# La, La protein homolog in Drosophila melanogaster

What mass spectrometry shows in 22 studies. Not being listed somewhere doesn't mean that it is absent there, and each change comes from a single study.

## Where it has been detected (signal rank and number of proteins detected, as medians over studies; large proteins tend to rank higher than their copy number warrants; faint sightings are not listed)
• S2R+ cells [#130 of 4200 (1 study)]
• S2 cells (Drosophila melanogaster with Cricket paralysis virus) [#150 of 1400 (1 study)]
• S2 cells [#160 of 1400 (1 study)]
• preblastoderm embryo extract [#290 of 2500 (1 study)]
• embryo [#300 of 1600 (1 study)]
• testis [#780 of 5700 (1 study)]
• larva [#860 of 5100 (2 studies, 730 to 990)]
• prepupa [#1300 of 6900 (1 study)]
• midgut [#710 of 1900 (2 studies, 700 to 730)]
• trachea [#440 of 700 (1 study)]
• whole body [#1300 of 4900 (2 studies, 700 to 1900)]
• head [#1600 of 4600 (4 studies, 550 to 1900)]

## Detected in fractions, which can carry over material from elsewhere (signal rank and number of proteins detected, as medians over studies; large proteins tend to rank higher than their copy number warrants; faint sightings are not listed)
• L2-4 cells, cytoplasm [#160 of 3300 (1 study)]
• L2-4 cells, final pellet [#170 of 3300 (1 study)]
• L2-4 cells, chromatin [#190 of 3400 (1 study)]
• L2-4 cells, membranes [#200 of 3900 (1 study)]
• L2-4 cells, soluble nuclear extract [#240 of 3800 (1 study)]
• S2 cells, lipid droplets [#560 of 4100 (1 study)]
• Kc167 cells, nucleus [#740 of 3600 (1 study)]

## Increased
• wing imaginal discs of third-instar larvae of Drosophila melanogaster; RpS3 heterozygous mutant vs wild type: 1.6x (n=3)

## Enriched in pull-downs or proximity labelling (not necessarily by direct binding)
• NeutrAvidin pull-downs of biotinylated proteins from fat body of Drosophila melanogaster larvae 6 h after wing imaginal disc ablation; cytosolic V5-TurboID vs lacZ without TurboID: 19x (n=3)
• NeutrAvidin pull-downs of biotinylated proteins from fat body of Drosophila melanogaster larvae 0 h after wing imaginal disc ablation; cytosolic V5-TurboID vs lacZ without TurboID: 10x (n=3)
• anti-FLAG pull-downs from Drosophila melanogaster S2 cells; Flag-Blanks pull-down vs untagged parental cells: quantified only in Flag-Blanks (n=3)
• nucleic acid affinity pull-downs from lysates of Drosophila melanogaster S2 cells; double-stranded ISD vs single-stranded ISD DNA: 2.1x (n=3)